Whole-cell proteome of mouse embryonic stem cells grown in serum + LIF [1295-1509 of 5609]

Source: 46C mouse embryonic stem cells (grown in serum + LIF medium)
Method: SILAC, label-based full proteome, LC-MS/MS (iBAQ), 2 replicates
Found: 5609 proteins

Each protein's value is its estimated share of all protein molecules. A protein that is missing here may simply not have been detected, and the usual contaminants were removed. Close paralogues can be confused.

1295. Dnaaf10 (Dynein axonemal assembly factor 10) [88 ppm]
1296. Ranbp2 (E3 SUMO-protein ligase RanBP2) [88 ppm]
1297. Lman1 (Protein ERGIC-53) [88 ppm]
1298. Fam98b (Protein FAM98B) [88 ppm]
1299. Cops2 (COP9 signalosome complex subunit 2) [87 ppm]
1300. Ndufs6 (NADH dehydrogenase [ubiquinone] iron-sulfur protein 6, mitochondrial) [87 ppm]
1301. Hmox2 (Heme oxygenase 2) [87 ppm]
1302. Dcaf13 (DDB1- and CUL4-associated factor 13) [87 ppm]
1303. Erp44 (Endoplasmic reticulum resident protein 44) [87 ppm]
1304. Smu1 (WD40 repeat-containing protein SMU1) [87 ppm]
1305. Ccdc43 (Coiled-coil domain-containing protein 43) [87 ppm]
1306. Ppp4c (Serine/threonine-protein phosphatase 4 catalytic subunit) [87 ppm]
1307. Ubr7 (Putative E3 ubiquitin-protein ligase UBR7) [87 ppm]
1308. Pml (Protein PML) [86 ppm]
1309. Chtop (Chromatin target of PRMT1 protein) [86 ppm]
1310. Timm50 (Mitochondrial import inner membrane translocase subunit TIM50) [86 ppm]
1311. Gtf2e1 (General transcription factor IIE subunit 1) [86 ppm]
1312. Ppcs (Phosphopantothenate--cysteine ligase) [86 ppm]
1313. Nudt5 (ADP-sugar pyrophosphatase) [86 ppm]
1314. Wdr43 (WD repeat-containing protein 43) [86 ppm]
1315. Hadhb (Trifunctional enzyme subunit beta, mitochondrial) [85 ppm]
1316. Cops3 (COP9 signalosome complex subunit 3) [85 ppm]
1317. Utp4 (U3 small nucleolar RNA-associated protein 4 homolog) [85 ppm]
1318. Mea1 (Male-enhanced antigen 1) [85 ppm]
1319. Trappc3 (Trafficking protein particle complex subunit 3) [85 ppm]
1320. Mrpl18 (Large ribosomal subunit protein uL18m) [85 ppm]
1321. Ube2g1 (Ubiquitin-conjugating enzyme E2 G1) [84 ppm]
1322. Idh3g (Isocitrate dehydrogenase [NAD] subunit gamma 1, mitochondrial) [84 ppm]
1323. Atp6v1d (V-type proton ATPase subunit D) [84 ppm]
1324. Smarcb1 (SWI/SNF-related matrix-associated actin-dependent regulator of chromatin subfamily B member 1) [84 ppm]
1325. Mvp (Major vault protein) [84 ppm]
1326. Nxt2 (NTF2-related export protein 2) [84 ppm]
1327. Tma16 (Translation machinery-associated protein 16) [84 ppm]
1328. Lamp1 (Lysosome-associated membrane glycoprotein 1) [84 ppm]
1329. Snrnp40 (U5 small nuclear ribonucleoprotein 40 kDa protein) [84 ppm]
1330. Vma22 (Vacuolar ATPase assembly protein VMA22) [84 ppm]
1331. Gtf2e2 (General transcription factor IIE subunit 2) [84 ppm]
1332. Spryd4 (SPRY domain-containing protein 4) [83 ppm]
1333. Cnot3 (CCR4-NOT transcription complex subunit 3) [83 ppm]
1334. Rbm28 (RNA-binding protein 28) [83 ppm]
1335. Uhrf1 (E3 ubiquitin-protein ligase UHRF1) [83 ppm]
1336. Ppie (Peptidyl-prolyl cis-trans isomerase E) [83 ppm]
1337. Edc4 (Enhancer of mRNA-decapping protein 4) [83 ppm]
1338. Q9CRW3 (UPF0538 protein C2orf76 homolog) [83 ppm]
1339. Ndufs2 (NADH dehydrogenase [ubiquinone] iron-sulfur protein 2, mitochondrial) [83 ppm]
1340. Tsr1 (Pre-rRNA-processing protein TSR1 homolog) [83 ppm]
1341. Ppm1a (Protein phosphatase 1A) [83 ppm]
1342. Gng5 (Guanine nucleotide-binding protein G(I)/G(S)/G(O) subunit gamma-5) [82 ppm]
1343. Hexb (Beta-hexosaminidase subunit beta) [82 ppm]
1344. Nop53 (Ribosome biogenesis protein NOP53) [82 ppm]
1345. Cdk11b (Cyclin-dependent kinase 11B) [82 ppm]
1346. Mtatp8 (ATP synthase F(0) complex subunit 8) [82 ppm]
1347. Rabif (Guanine nucleotide exchange factor MSS4) [82 ppm]
1348. Arpc1b (Actin-related protein 2/3 complex subunit 1B) [82 ppm]
1349. Gpd2 (Glycerol-3-phosphate dehydrogenase, mitochondrial) [82 ppm]
1350. Ptpmt1 (Phosphatidylglycerophosphatase and protein-tyrosine phosphatase 1) [82 ppm]
1351. Slc29a1 (Equilibrative nucleoside transporter 1) [81 ppm]
1352. Napa (Alpha-soluble NSF attachment protein) [81 ppm]
1353. Pawr (PRKC apoptosis WT1 regulator protein) [81 ppm]
1354. Ndufa6 (NADH dehydrogenase [ubiquinone] 1 alpha subcomplex subunit 6) [81 ppm]
1355. Cox17 (Cytochrome c oxidase copper chaperone) [81 ppm]
1356. Prc1 (Protein regulator of cytokinesis 1) [81 ppm]
1357. Cyb5b (Cytochrome b5 type B) [81 ppm]
1358. Rrp15 (RRP15-like protein) [81 ppm]
1359. Gmnn (Geminin) [81 ppm]
1360. Ubap2l (Ubiquitin-associated protein 2-like) [81 ppm]
1361. Rrp12 (RRP12-like protein) [80 ppm]
1362. Dlat (Dihydrolipoyllysine-residue acetyltransferase component of pyruvate dehydrogenase complex, mitochondrial) [80 ppm]
1363. Rprd1b (Regulation of nuclear pre-mRNA domain-containing protein 1B) [80 ppm]
1364. Hcfc1 (Host cell factor 1) [80 ppm]
1365. Nup98 (Nuclear pore complex protein Nup98-Nup96) [80 ppm]
1366. Srrm2 (Serine/arginine repetitive matrix protein 2) [80 ppm]
1367. Hmmr (Hyaluronan mediated motility receptor) [80 ppm]
1368. Tpm2 (Tropomyosin beta chain) [80 ppm]
1369. Hmbs (Porphobilinogen deaminase) [80 ppm]
1370. Trip10 (Cdc42-interacting protein 4) [80 ppm]
1371. Rpp30 (Ribonuclease P protein subunit p30) [80 ppm]
1372. Sgf29 (SAGA-associated factor 29) [80 ppm]
1373. Cfap20 (Cilia- and flagella-associated protein 20) [80 ppm]
1374. Mbd3 (Methyl-CpG-binding domain protein 3) [79 ppm]
1375. Ccar1 (Cell division cycle and apoptosis regulator protein 1) [79 ppm]
1376. Crnkl1 (Crooked neck-like protein 1) [79 ppm]
1377. Hsd17b12 (Very-long-chain 3-oxoacyl-CoA reductase) [79 ppm]
1378. Nub1 (NEDD8 ultimate buster 1) [79 ppm]
1379. Reep5 (Receptor expression-enhancing protein 5) [79 ppm, detected in 1 of 2]
1380. Msi2 (RNA-binding protein Musashi homolog 2) [79 ppm]
1381. Nans (N-acetylneuraminate-9-phosphate synthase) [79 ppm]
1382. Tnpo1 (Transportin-1) [79 ppm]
1383. Pum1 (Pumilio homolog 1) [79 ppm]
1384. Gng3 (Guanine nucleotide-binding protein G(I)/G(S)/G(O) subunit gamma-3) [79 ppm]
1385. Cops5 (COP9 signalosome complex subunit 5) [79 ppm]
1386. Cd2bp2 (CD2 antigen cytoplasmic tail-binding protein 2) [79 ppm]
1387. Chchd4 (Mitochondrial intermembrane space import and assembly protein 40) [79 ppm]
1388. Czib (CXXC motif containing zinc binding protein) [79 ppm]
1389. Mob1a (MOB kinase activator 1A) [79 ppm]
1390. Bop1 (Ribosome biogenesis protein BOP1) [78 ppm]
1391. Pou5f1 (POU domain, class 5, transcription factor 1) [78 ppm]
1392. Hgs (Hepatocyte growth factor-regulated tyrosine kinase substrate) [78 ppm]
1393. Wars1 (Tryptophan--tRNA ligase, cytoplasmic) [78 ppm]
1394. Tcea3 (Transcription elongation factor A protein 3) [78 ppm]
1395. Atp6v0d1 (V-type proton ATPase subunit d 1) [78 ppm]
1396. Pfkl (ATP-dependent 6-phosphofructokinase, liver type) [78 ppm]
1397. Glg1 (Golgi apparatus protein 1) [78 ppm]
1398. Fth1 (Ferritin heavy chain) [78 ppm]
1399. Dnajb11 (DnaJ homolog subfamily B member 11) [78 ppm]
1400. Sf3a2 (Splicing factor 3A subunit 2) [78 ppm]
1401. Ckap5 (Cytoskeleton-associated protein 5) [78 ppm]
1402. Nosip (Nitric oxide synthase-interacting protein) [78 ppm]
1403. Itgb1 (Integrin beta-1) [77 ppm]
1404. Naa20 (N-alpha-acetyltransferase 20) [77 ppm]
1405. Txlng (Gamma-taxilin) [77 ppm]
1406. Diaph1 (Protein diaphanous homolog 1) [77 ppm]
1407. Trip13 (Pachytene checkpoint protein 2 homolog) [77 ppm]
1408. Prpf31 (U4/U6 small nuclear ribonucleoprotein Prp31) [77 ppm]
1409. Nudt4 (Diphosphoinositol polyphosphate phosphohydrolase 2) [77 ppm]
1410. Spcs2 (Signal peptidase complex subunit 2) [77 ppm]
1411. Glul (Glutamine synthetase) [77 ppm]
1412. Srp14 (Signal recognition particle 14 kDa protein) [77 ppm]
1413. Otub1 (Ubiquitin thioesterase OTUB1) [77 ppm]
1414. Ube2r2 (Ubiquitin-conjugating enzyme E2 R2) [77 ppm]
1415. Mrpl49 (Large ribosomal subunit protein mL49) [77 ppm]
1416. Sf3b4 (Splicing factor 3B subunit 4) [77 ppm]
1417. Coa7 (Cytochrome c oxidase assembly factor 7) [76 ppm]
1418. Eipr1 (EARP and GARP complex-interacting protein 1) [76 ppm]
1419. Ppp2r2a (Serine/threonine-protein phosphatase 2A 55 kDa regulatory subunit B alpha isoform) [76 ppm]
1420. Sall4 (Sal-like protein 4) [76 ppm]
1421. Ranbp3 (Ran-binding protein 3) [76 ppm]
1422. Zpr1 (Zinc finger protein ZPR1) [76 ppm]
1423. Psmd9 (26S proteasome non-ATPase regulatory subunit 9) [76 ppm]
1424. Larp7 (La-related protein 7) [76 ppm]
1425. Ca2 (Carbonic anhydrase 2) [76 ppm]
1426. Cebpz (CCAAT/enhancer-binding protein zeta) [76 ppm]
1427. Vapa (Vesicle-associated membrane protein-associated protein A) [76 ppm]
1428. Rab14 (Ras-related protein Rab-14) [76 ppm]
1429. Hsd17b4 (Peroxisomal multifunctional enzyme type 2) [76 ppm]
1430. Utp6 (U3 small nucleolar RNA-associated protein 6 homolog) [76 ppm]
1431. Aldh18a1 (Delta-1-pyrroline-5-carboxylate synthase) [76 ppm]
1432. Hspbp1 (Hsp70-binding protein 1) [76 ppm]
1433. Srrm1 (Serine/arginine repetitive matrix protein 1) [76 ppm]
1434. Aatf (Protein AATF) [75 ppm]
1435. Copg2 (Coatomer subunit gamma-2) [75 ppm]
1436. Nras (GTPase NRas) [75 ppm]
1437. Imp4 (U3 small nucleolar ribonucleoprotein protein IMP4) [75 ppm]
1438. Ddx54 (ATP-dependent RNA helicase DDX54) [75 ppm]
1439. Paf1 (RNA polymerase II-associated factor 1 homolog) [75 ppm]
1440. Septin9 (Septin-9) [75 ppm]
1441. Tcof1 (Treacle protein) [75 ppm]
1442. Blvrb (Flavin reductase (NADPH)) [75 ppm]
1443. Blmh (Bleomycin hydrolase) [75 ppm]
1444. Arl1 (ADP-ribosylation factor-like protein 1) [74 ppm]
1445. Acsl1 (Long-chain-fatty-acid--CoA ligase 1) [74 ppm]
1446. Timm44 (Mitochondrial import inner membrane translocase subunit TIM44) [74 ppm]
1447. Fam50a (Protein FAM50A) [74 ppm]
1448. Gatd3 (Glutamine amidotransferase-like class 1 domain-containing protein 3, mitochondrial) [74 ppm]
1449. Strn3 (Striatin-3) [74 ppm]
1450. Pin4 (Peptidyl-prolyl cis-trans isomerase NIMA-interacting 4) [74 ppm]
1451. Hs1bp3 (HCLS1-binding protein 3) [74 ppm]
1452. Cyrib (CYFIP-related Rac1 interactor B) [74 ppm]
1453. Cebpzos (Protein CEBPZOS) [74 ppm]
1454. Psme1 (Proteasome activator complex subunit 1) [74 ppm]
1455. Sfr1 (Swi5-dependent recombination DNA repair protein 1 homolog) [74 ppm]
1456. Emc2 (ER membrane protein complex subunit 2) [73 ppm]
1457. Cul2 (Cullin-2) [73 ppm]
1458. Rcn3 (Reticulocalbin-3) [73 ppm]
1459. Txndc9 (Thioredoxin domain-containing protein 9) [73 ppm]
1460. Clns1a (Methylosome subunit pICln) [73 ppm]
1461. Gtf2a2/Ankrd11 (Transcription initiation factor IIA subunit 2) [73 ppm]
1462. Copb1 (Coatomer subunit beta) [73 ppm]
1463. Ndufa12 (NADH dehydrogenase [ubiquinone] 1 alpha subcomplex subunit 12) [73 ppm]
1464. Pds5a (Sister chromatid cohesion protein PDS5 homolog A) [73 ppm]
1465. Pacsin2 (Protein kinase C and casein kinase substrate in neurons protein 2) [73 ppm]
1466. Lamtor1 (Ragulator complex protein LAMTOR1) [72 ppm]
1467. Dnajc11 (DnaJ homolog subfamily C member 11) [72 ppm]
1468. Abt1 (Activator of basal transcription 1) [72 ppm]
1469. Tango6 (Transport and Golgi organization protein 6 homolog) [72 ppm]
1470. Nup133 (Nuclear pore complex protein Nup133) [72 ppm]
1471. Pgp (Glycerol-3-phosphate phosphatase) [72 ppm]
1472. Fkbp8 (Peptidyl-prolyl cis-trans isomerase FKBP8) [72 ppm]
1473. Ubap2 (Ubiquitin-associated protein 2) [72 ppm]
1474. Acaa2 (3-ketoacyl-CoA thiolase, mitochondrial) [72 ppm]
1475. Cdk2 (Cyclin-dependent kinase 2) [72 ppm]
1476. Imp3 (U3 small nucleolar ribonucleoprotein protein IMP3) [72 ppm]
1477. Trnt1 (CCA tRNA nucleotidyltransferase 1, mitochondrial) [72 ppm]
1478. Anxa3 (Annexin A3) [72 ppm]
1479. Rsrc2 (Arginine/serine-rich coiled-coil protein 2) [72 ppm]
1480. Anxa1 (Annexin A1) [72 ppm]
1481. Aspscr1 (Tether containing UBX domain for GLUT4) [71 ppm]
1482. Sdhd (Succinate dehydrogenase [ubiquinone] cytochrome b small subunit, mitochondrial) [71 ppm]
1483. Mrps26 (Small ribosomal subunit protein mS26) [71 ppm]
1484. Acot7 (Cytosolic acyl coenzyme A thioester hydrolase) [71 ppm]
1485. Esd (S-formylglutathione hydrolase) [71 ppm]
1486. Polr2b (DNA-directed RNA polymerase II subunit RPB2) [71 ppm]
1487. Eif5b (Eukaryotic translation initiation factor 5B) [71 ppm]
1488. Basp1 (Brain acid soluble protein 1) [71 ppm]
1489. Ech1 (Delta(3,5)-Delta(2,4)-dienoyl-CoA isomerase, mitochondrial) [71 ppm]
1490. Adk (Adenosine kinase) [71 ppm]
1491. Ctsz (Cathepsin Z) [71 ppm]
1492. Vasp (Vasodilator-stimulated phosphoprotein) [71 ppm]
1493. Xrcc5 (X-ray repair cross-complementing protein 5) [71 ppm]
1494. Fcf1 (rRNA-processing protein FCF1 homolog) [70 ppm]
1495. Urod (Uroporphyrinogen decarboxylase) [70 ppm]
1496. Hnrnpll (Heterogeneous nuclear ribonucleoprotein L-like) [70 ppm]
1497. Sin3a (Paired amphipathic helix protein Sin3a) [70 ppm]
1498. Rps23 (Small ribosomal subunit protein uS12) [70 ppm]
1499. Nampt (Nicotinamide phosphoribosyltransferase) [70 ppm]
1500. Lyrm4 (LYR motif-containing protein 4) [70 ppm]
1501. Psmg2 (Proteasome assembly chaperone 2) [70 ppm]
1502. Mrpl43 (Large ribosomal subunit protein mL43) [70 ppm]
1503. Tmed5 (Transmembrane emp24 domain-containing protein 5) [70 ppm]
1504. Sec31a (Protein transport protein Sec31A) [70 ppm]
1505. Pald1 (Paladin) [70 ppm]
1506. Pwp2 (Periodic tryptophan protein 2 homolog) [69 ppm]
1507. Nup107 (Nuclear pore complex protein Nup107) [69 ppm]
1508. Enah (Protein enabled homolog) [69 ppm]
1509. Mtx1 (Metaxin-1) [69 ppm]